Mus musculus Ugt2b37 UDP-glucuronosyltransferase

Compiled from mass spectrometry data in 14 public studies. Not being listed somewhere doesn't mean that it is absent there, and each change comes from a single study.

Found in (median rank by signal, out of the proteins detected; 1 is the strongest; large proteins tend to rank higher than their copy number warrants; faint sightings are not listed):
• kidney	rank 2200 of 6600 (7 studies, 1000 to 5800)
• kidney tubules	rank 3300 of 6100 (2 studies, 3200 to 3300)
• kidney glomerulus	rank 5900 of 8800 (1 study)
• glomeruli	rank 6800 of 9700 (1 study)

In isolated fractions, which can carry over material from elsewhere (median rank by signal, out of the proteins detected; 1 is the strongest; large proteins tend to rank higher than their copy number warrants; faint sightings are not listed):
• kidney, integral membranes	rank 210 of 1700 (1 study)

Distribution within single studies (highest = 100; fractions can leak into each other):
• kidney 100, liver 18, brain 5

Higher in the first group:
• HCC recurrence vs no recurrence [distant normal liver tissue of mice with hepatocellular carcinoma]: 6.3-fold (n=7)

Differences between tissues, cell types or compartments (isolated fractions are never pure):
• kidney vs brain [Mus musculus]: 20-fold higher (n=2)
• kidney vs liver, ZT4 [Mus musculus nuclear extract]: quantified only in Liver ZT4 (n=3)
• kidney vs liver, ZT7 [Mus musculus nuclear extract]: quantified only in Liver ZT7 (n=3)
• kidney vs liver, ZT10 [Mus musculus nuclear extract]: quantified only in Liver ZT10 (n=3)
• lung vs liver, ZT7 [Mus musculus nuclear extract]: quantified only in Liver ZT7 (n=3)
• lung vs liver, ZT10 [Mus musculus nuclear extract]: quantified only in Liver ZT10 (n=3)